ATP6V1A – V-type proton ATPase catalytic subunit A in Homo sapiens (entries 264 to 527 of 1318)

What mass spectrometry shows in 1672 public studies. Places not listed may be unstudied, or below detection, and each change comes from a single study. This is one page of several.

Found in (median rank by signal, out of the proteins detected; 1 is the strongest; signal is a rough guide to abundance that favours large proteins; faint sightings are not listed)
* KM12SM cells; no. 620 of 6700 (1 study)
* HT-1080 cells; no. 540 of 5000 (5 studies, 460 to 800)
* ME-1 cells; no. 570 of 5800 (1 study)
* Panc 10.05 cells; no. 560 of 5500 (1 study)
* SNU-475 cells; no. 240 of 1000 (1 study)
* U937 cells; no. 550 of 5400 (6 studies, 440 to 980)
* OMM2.3 cells; no. 440 of 3300 (1 study)
* liver sinusoidal endothelial cells; no. 630 of 6800 (1 study)
* C-28/I2 cells; no. 470 of 3800 (1 study)
* RD cells (Homo sapiens with Enterovirus A71); no. 390 of 2600 (1 study)
* leukemic stem/progenitor cells; no. 680 of 7800 (1 study)
* THP-1 cells; no. 510 of 4400 (20 studies, middle half 380 to 620)
* TIG-3 cells; no. 630 of 6700 (1 study)
* ACH-3P cells; no. 390 of 2600 (1 study)
* colon goblet cells; no. 640 of 6800 (1 study)
* EA.hy926 cells; no. 690 of 7900 (2 studies, 500 to 880)
* BJ-5ta cells; no. 620 of 6400 (1 study)
* SH-SY5Y cells; no. 660 of 7100 (16 studies, middle half 470 to 910)
* HEL cells; no. 580 of 5500 (1 study)
* KMS-34 cells; no. 530 of 4700 (1 study)
* iPSC-derived astrocytes; no. 650 of 6800 (4 studies, 360 to 1300)
* small airway; no. 400 of 2600 (1 study)
* LM3 cells; no. 570 of 5300 (1 study)
* LP-1 cells; no. 710 of 8100 (1 study)
* A-498 cells; no. 570 of 5300 (2 studies, 460 to 690)
* Ewing sarcoma xenograft tumors (Homo sapiens with Mus musculus); no. 590 of 5600 (1 study)
* ocular surface; no. 310 of 1600 (1 study)
* urothelial cells (Homo sapiens with BK polyomavirus); no. 680 of 7500 (1 study)
* H4 cells; no. 560 of 5100 (1 study)
* MEL202 R625G-DEG cells; no. 700 of 7900 (1 study)
* Caco-2 cells; no. 530 of 4500 (7 studies, 420 to 2000)
* NCI-H1568 cells; no. 670 of 7200 (1 study)
* HEK293 Flp-In cells; no. 730 of 8400 (1 study)
* fibroblasts (Homo sapiens with human cytomegalovirus); no. 640 of 6600 (1 study)
* ovarian clear cell carcinoma cells; no. 620 of 6100 (1 study)
* nasal mucosa; no. 500 of 4000 (1 study)
* MKL-1 cells (Homo sapiens with Merkel cell polyomavirus); no. 500 of 3900 (1 study)
* MUTZ-3 cells; no. 510 of 4200 (1 study)
* urothelial cells; no. 690 of 7500 (1 study)
* Huh1 cells; no. 610 of 5900 (2 studies, 410 to 810)
* RMG-1 cells; no. 400 of 2500 (1 study)
* blood platelets; no. 400 of 2600 (4 studies, 310 to 630)
* blood; no. 370 of 2200 (2 studies, 350 to 400)
* SK-N-BE(2)-C cells; no. 550 of 4700 (1 study)
* pancreatic tumor; no. 570 of 5100 (4 studies, 500 to 620)
* cancer-associated fibroblasts; no. 660 of 6700 (2 studies, 430 to 880)
* oocytes; no. 350 of 1900 (1 study)
* HEK293A cells; no. 530 of 4400 (1 study)
* 293T cells; no. 590 of 5400 (2 studies, 580 to 600)
* VM-Cub-1 cells; no. 400 of 2400 (1 study)
* HPNE cells; no. 570 of 4900 (1 study)
* HepAD38 cells; no. 540 of 4400 (1 study)
* glioblastoma stem cells; no. 440 of 2900 (2 studies, 250 to 630)
* OKF6/TERT1 cells; no. 520 of 4100 (1 study)
* MDA-MB-415 cells; no. 520 of 4000 (1 study)
* OE19 cells; no. 470 of 3200 (1 study)
* HUVEC; no. 640 of 6000 (7 studies, 330 to 1300)
* LPS141 cells; no. 670 of 6600 (1 study)
* A375 cells; no. 630 of 5800 (15 studies, middle half 500 to 740)
* Flp-In 293 cells; no. 720 of 7700 (1 study)
* SU-DIPGXIII cells; no. 420 of 2600 (1 study)
* stratum corneum; no. 490 of 3500 (1 study)
* glioma stem cells; no. 700 of 7000 (3 studies, 500 to 750)
* KG-1a cells; no. 640 of 6000 (1 study)
* bone marrow; no. 520 of 3800 (2 studies, 420 to 620)
* giant cell tumor of bone cells; no. 700 of 7000 (1 study)
* stem cell-derived islets; no. 570 of 4700 (1 study)
* lymphoblastoid cells; no. 500 of 3600 (2 studies, 410 to 600)
* UM-UC-3 cells; no. 540 of 4100 (2 studies, 270 to 810)
* meibomian gland carcinoma cells; no. 520 of 3800 (1 study)
* bone marrow mesenchymal stem cells; no. 530 of 4000 (3 studies, 480 to 870)
* urothelial tumor cells; no. 520 of 3700 (1 study)
* skin dermal-epidermal junction; no. 260 of 920 (1 study)
* liver metastasis; no. 710 of 7000 (1 study)
* SW1710 cells; no. 420 of 2500 (1 study)
* synovial membrane; no. 710 of 7000 (1 study)
* cholangiocytes; no. 730 of 7500 (1 study)
* foreskin fibroblasts; no. 460 of 3000 (3 studies, 290 to 750)
* subplate; no. 240 of 830 (1 study)
* aortic endothelial cells; no. 670 of 6100 (2 studies, 470 to 860)
* skin-derived mast cells; no. 540 of 4100 (1 study)
* DAOY cells; no. 660 of 5900 (2 studies, 560 to 760)
* RD cells; no. 750 of 7700 (2 studies, 650 to 860)
* breast tumor; no. 490 of 3200 (9 studies, middle half 370 to 700)
* prostate tumor orthograft (Homo sapiens with Mus musculus); no. 470 of 3000 (1 study)
* kidney endothelial cells; no. 790 of 8500 (1 study)
* cerebellar white matter; no. 260 of 890 (1 study)
* peripheral blood mononuclear cells; no. 670 of 5900 (5 studies, 330 to 720)
* prostate cancer cells; no. 730 of 7100 (3 studies, 460 to 1100)
* Huh7 cells; no. 720 of 6900 (13 studies, middle half 590 to 1200)
* MOLT-4 cells; no. 650 of 5600 (2 studies, 640 to 650)
* dermal lymphatic endothelial cells; no. 590 of 4600 (1 study)
* LNCaP cells; no. 610 of 5000 (8 studies, middle half 520 to 710)
* cardiac endothelial cells; no. 800 of 8400 (1 study)
* PC-3 cells; no. 660 of 5800 (10 studies, middle half 580 to 720)
* skull; no. 570 of 4200 (2 studies, 510 to 620)
* mesenchymal stem cells; no. 600 of 4800 (4 studies, 470 to 640)
* K562 cells; no. 670 of 5900 (24 studies, middle half 470 to 770)
* epidermal keratinocytes; no. 470 of 2900 (3 studies, 460 to 700)
* GP2d cells; no. 690 of 6200 (1 study)
* VCaP cells; no. 690 of 6300 (2 studies, 570 to 820)
* MM.1S cells; no. 640 of 5400 (7 studies, 380 to 870)
* skin mast cells; no. 480 of 2900 (1 study)
* Ramos cells; no. 590 of 4500 (5 studies, 530 to 710)
* CHLA-266 cells; no. 460 of 2700 (1 study)
* SK-N-BE(2) cells; no. 710 of 6600 (2 studies, 540 to 890)
* tear fluid; no. 460 of 2700 (6 studies, 280 to 720)
* hematopoietic stem cells; no. 520 of 3500 (1 study)
* RPE1 cells; no. 480 of 3000 (6 studies, 320 to 610)
* SCC13 cells; no. 590 of 4400 (1 study)
* cerebellar cortex; no. 300 of 1100 (2 studies, 180 to 420)
* cultured adipocytes; no. 690 of 6000 (1 study)
* jejunal enteroids; no. 730 of 6700 (1 study)
* SET-2 cells; no. 690 of 5900 (1 study)
* HCA2 fibroblasts; no. 400 of 2000 (1 study)
* adipose tissue mast cells; no. 490 of 3000 (1 study)
* hepatocyte-like cells; no. 520 of 3300 (1 study)
* mature scar; no. 340 of 1400 (1 study)
* HFF-1 cells (Homo sapiens with Monkeypox virus); no. 500 of 3000 (1 study)
* pancreas; no. 540 of 3600 (6 studies, 440 to 1100)
* KYSE-270 cells; no. 820 of 8300 (1 study)
* ReN-derived astrocytes; no. 440 of 2300 (1 study)
* melanoma tumor; no. 470 of 2700 (1 study)
* mesangial cells; no. 750 of 6800 (1 study)
* Kasumi-1 cells; no. 610 of 4500 (3 studies, 520 to 670)
* HFFF2 cells; no. 740 of 6700 (1 study)
* OCI-AML2 cells; no. 660 of 5200 (2 studies, 590 to 740)
* HFF-1 cells; no. 630 of 4700 (4 studies, 490 to 1100)
* H9 embryonic stem cells; no. 620 of 4600 (1 study)
* brain endothelial cells; no. 840 of 8500 (1 study)
* germinal vesicle oocytes; no. 710 of 6000 (1 study)
* embryonic stem cells; no. 770 of 7100 (6 studies, 550 to 2500)
* SK-MEL-147 cells; no. 820 of 8000 (1 study)
* HFFF-TERT fibroblasts (Homo sapiens with Human betaherpesvirus 5); no. 770 of 7000 (2 studies, 310 to 1200)
* breast cell lines; no. 450 of 2300 (1 study)
* A549 cells (Homo sapiens with Human adenovirus C serotype 5); no. 690 of 5600 (1 study)
* Ishikawa cells; no. 680 of 5400 (2 studies, 520 to 830)
* HEK293T cells (Homo sapiens with Human immunodeficiency virus 2); no. 260 of 810 (1 study)
* lung endothelial cells; no. 850 of 8500 (1 study)
* blood outgrowth endothelial cells; no. 850 of 8300 (1 study)
* fibroblasts (Homo sapiens with Murine respirovirus); no. 790 of 7300 (1 study)
* peripheral blood leukocytes; no. 590 of 4100 (1 study)
* A549 cells (Homo sapiens with Influenza A virus); no. 780 of 7100 (4 studies, 590 to 940)
* CD34+ bone marrow cells; no. 600 of 4100 (1 study)
* endothelial colony forming cells; no. 850 of 8300 (1 study)
* blastocyst; no. 710 of 5800 (1 study)
* decidua; no. 410 of 1900 (1 study)
* bladder cancer cell lines; no. 650 of 4900 (1 study)
* RPMI-8226 cells; no. 650 of 4900 (3 studies, 230 to 1800)
* SiHa cells (Homo sapiens with Human papillomavirus type 16); no. 590 of 3900 (1 study)
* colorectal tumor; no. 600 of 4000 (5 studies, 270 to 2000)
* WI-38 cells; no. 470 of 2500 (1 study)
* 2102Ep cells; no. 530 of 3200 (1 study)
* LM2 cells; no. 810 of 7400 (1 study)
* OECM-1 cells; no. 770 of 6700 (1 study)
* T47D cells; no. 620 of 4300 (8 studies, middle half 460 to 760)
* WaGa cells (Homo sapiens with Merkel cell polyomavirus); no. 610 of 4200 (1 study)
* liver endothelial cells; no. 880 of 8400 (1 study)
* A549 cells (Homo sapiens with Simian adenovirus Y25 with Severe acute respiratory syndrome coronavirus 2); no. 760 of 6400 (1 study)
* enteroids; no. 760 of 6300 (1 study)
* astrocytes; no. 600 of 4000 (3 studies, 260 to 610)
* PeTa cells; no. 580 of 3700 (1 study)
* KM12 cells; no. 710 of 5500 (2 studies, 340 to 1100)
* upper respiratory tract swabs (Homo sapiens with Severe acute respiratory syndrome coronavirus 2); no. 330 of 1200 (1 study)
* NT2-D1 cells; no. 670 of 4800 (1 study)
* WM-266-4 cells; no. 480 of 2500 (1 study)
* colon mucosa; no. 590 of 3700 (4 studies, 540 to 890)
* SW480 cells; no. 780 of 6500 (9 studies, middle half 650 to 920)
* testis; no. 600 of 3900 (2 studies, 570 to 630)
* transplanted colon organoids; no. 660 of 4700 (1 study)
* mammary epithelial and breast cancer cell lines; no. 640 of 4300 (1 study)
* lentoid bodies; no. 910 of 8700 (1 study)
* carotid atherosclerotic plaque; no. 540 of 3000 (2 studies, 490 to 590)
* brain organoids (Homo sapiens with Oropouche virus); no. 710 of 5200 (1 study)
* induced pluripotent stem cells; no. 820 of 7000 (20 studies, middle half 650 to 960)
* NB4 cells; no. 690 of 4900 (2 studies, 430 to 940)
* skin; no. 550 of 3200 (12 studies, middle half 470 to 700)
* telencephalic organoids; no. 750 of 5900 (1 study)
* gingival fibroblasts (Homo sapiens with Human alphaherpesvirus 1); no. 710 of 5200 (1 study)
* A549 cells; no. 780 of 6200 (30 studies, middle half 700 to 1100)
* MEG-01 cells; no. 850 of 7300 (2 studies, 790 to 900)
* HEL92.1.7 cells; no. 760 of 5800 (1 study)
* A431/CCKBR cells; no. 590 of 3500 (1 study)
* H1792 cells; no. 530 of 2900 (1 study)
* skin fibroblasts; no. 620 of 3900 (10 studies, middle half 460 to 990)
* SeAx cells; no. 590 of 3500 (1 study)
* colon cancer cells; no. 780 of 6100 (1 study)
* 451Lu cells; no. 630 of 4000 (1 study)
* A549 cells (Homo sapiens with Influenza B virus); no. 730 of 5300 (1 study)
* uterine fluid; no. 490 of 2400 (1 study)
* MO3.13 cells; no. 430 of 1800 (4 studies, 370 to 490)
* luminal progenitor cells; no. 770 of 5800 (1 study)
* testicular peritubular cells; no. 510 of 2600 (2 studies, 340 to 680)
* KG-1 cells; no. 780 of 6000 (1 study)
* KM12L4a cells; no. 760 of 5600 (1 study)
* alveolar type 2 epithelial cells; no. 520 of 2600 (1 study)
* CaOV3 cells; no. 720 of 5000 (1 study)
* colon organoids; no. 590 of 3300 (3 studies, 380 to 760)
* bile duct; no. 690 of 4600 (1 study)
* tumor pericytes; no. 760 of 5600 (1 study)
* HLE-B3 cells; no. 700 of 4600 (1 study)
* HFFF-TERT fibroblasts; no. 850 of 6900 (2 studies, 780 to 920)
* JHOC-5 cells; no. 850 of 6900 (2 studies, 770 to 930)
* red blood cells; no. 280 of 760 (5 studies, 140 to 380)
* H226 cells; no. 580 of 3100 (1 study)
* DKFZ-BT66 cells; no. 780 of 5700 (1 study)
* neurons; no. 780 of 5800 (1 study)
* OMM2.5 cells; no. 600 of 3400 (1 study)
* lung; no. 600 of 3400 (9 studies, middle half 480 to 620)
* A2780 cells; no. 810 of 6100 (4 studies, 400 to 1100)
* cardiac fibroblasts; no. 580 of 3200 (2 studies, 460 to 710)
* thrombus; no. 440 of 1800 (2 studies, 420 to 450)
* iPSC-derived podocytes; no. 600 of 3400 (1 study)
* AML cells; no. 790 of 5800 (4 studies, 340 to 970)
* MelJuSo cells; no. 740 of 5000 (2 studies, 690 to 790)
* Huh7 cells (Homo sapiens with SARS coronavirus); no. 840 of 6500 (1 study)
* HCT116 cells; no. 760 of 5300 (33 studies, middle half 630 to 920)
* CD8+ T cell clones; no. 560 of 2800 (1 study)
* OCI-AML3 cells; no. 690 of 4300 (3 studies, 630 to 890)
* SW620 cells; no. 740 of 5000 (6 studies, 610 to 1300)
* pancreatic stroma; no. 470 of 2000 (1 study)
* cancer cell lines; no. 870 of 6900 (2 studies, 480 to 1300)
* CD4+ CAR-T cells; no. 750 of 5100 (1 study)
* Calu-3 cells; no. 900 of 7400 (2 studies, 540 to 1300)
* granulosa cells; no. 660 of 4000 (4 studies, 390 to 1700)
* induced hepatocytes; no. 800 of 5900 (1 study)
* fibroblastic foci; no. 470 of 2000 (2 studies, 380 to 560)
* A549-ACE2 cells; no. 790 of 5700 (3 studies, 730 to 940)
* HFFF-TERT fibroblasts (Homo sapiens with human cytomegalovirus); no. 800 of 5800 (1 study)
* SD-1 cells; no. 800 of 5700 (1 study)
* MRC-5 cells; no. 620 of 3500 (3 studies, 420 to 740)
* Jurkat cells; no. 790 of 5600 (19 studies, middle half 620 to 890)
* liver spheroids; no. 810 of 5900 (1 study)
* LX-2 cells; no. 900 of 7300 (2 studies, 860 to 940)
* Expi293F cells; no. 620 of 3400 (1 study)
* trigeminal ganglion; no. 500 of 2300 (1 study)
* SK-N-SH cells; no. 610 of 3300 (1 study)
* UMRC-2 cells; no. 520 of 2400 (1 study)
* coronary artery endothelial cells; no. 660 of 3900 (4 studies, 220 to 920)
* gastric tumor tissue immune cells; no. 430 of 1600 (1 study)
* neuroblastoma cells; no. 550 of 2700 (2 studies, 470 to 630)
* HFFF-TERT fibroblasts (Homo sapiens with Vaccinia virus); no. 890 of 6900 (2 studies, 840 to 930)
* RPTEC/TERT1 cells; no. 620 of 3300 (2 studies, 600 to 640)
* SW480 and SW620 cells; no. 640 of 3700 (1 study)
* SK-N-SH cells (Homo sapiens with Japanese encephalitis virus); no. 600 of 3200 (1 study)
* Calu-3 cells (Homo sapiens with Severe acute respiratory syndrome coronavirus 2); no. 920 of 7400 (4 studies, 620 to 1300)
* CHP-212 cells; no. 470 of 1900 (1 study)
* T-REx-293 cells; no. 900 of 7100 (2 studies, 760 to 1000)
* RKO cells; no. 780 of 5200 (9 studies, middle half 690 to 1100)
* jejunal mucosa; no. 860 of 6400 (1 study)
* tonsil; no. 760 of 5000 (1 study)
* ALL-SIL cells; no. 620 of 3300 (1 study)
* fibroblasts; no. 820 of 5700 (6 studies, 540 to 1100)
* NCI-H1975 cells; no. 800 of 5500 (2 studies, 440 to 1200)
* 1321N1 cells; no. 1100 of 11000 (1 study)
* N/TERT keratinocytes; no. 740 of 4700 (1 study)
* colon; no. 710 of 4300 (8 studies, middle half 540 to 890)
* jejunal enterocytes; no. 850 of 6200 (1 study)
* NT2 cells; no. 850 of 6100 (2 studies, 560 to 1100)
* ABC-1 cells; no. 630 of 3300 (1 study)
* podocytes; no. 560 of 2700 (2 studies, 470 to 650)
* bone marrow mesenchymal stromal cells; no. 760 of 4800 (2 studies, 480 to 1000)
* BJ fibroblasts; no. 540 of 2500 (1 study)
* BLM cells; no. 960 of 7700 (1 study)